== Cerebrospinal fluid proteins in Alzheimer's disease versus cognitively healthy older adults ==

Cerebrospinal fluid from people diagnosed with Alzheimer's disease was compared with fluid from cognitively healthy older controls, using label-free shotgun mass spectrometry. The cohort was used to test biomarker candidates taken from a meta-analysis of earlier CSF proteomic studies, many of which relate to brain glucose metabolism.

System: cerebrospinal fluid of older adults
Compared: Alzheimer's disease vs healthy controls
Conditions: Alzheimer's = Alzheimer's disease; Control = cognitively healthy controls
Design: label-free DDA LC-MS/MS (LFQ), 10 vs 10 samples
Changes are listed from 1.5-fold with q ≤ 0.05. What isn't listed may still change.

Of 243 proteins compared, 2 were higher and none lower in “Alzheimer's” than in “Control”.

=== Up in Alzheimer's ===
ALDOA (Fructose-bisphosphate aldolase A): 1.8×; PKM (Pyruvate kinase PKM): 1.7×.

Both proteins found higher are glycolytic enzymes, aldolase A and pyruvate kinase M, consistent with the idea that glucose handling in the brain is disturbed in Alzheimer's disease or that damaged cells release them into the fluid. Aldolase A is also plentiful in red blood cells, so blood entering the sample during lumbar puncture could raise it as well.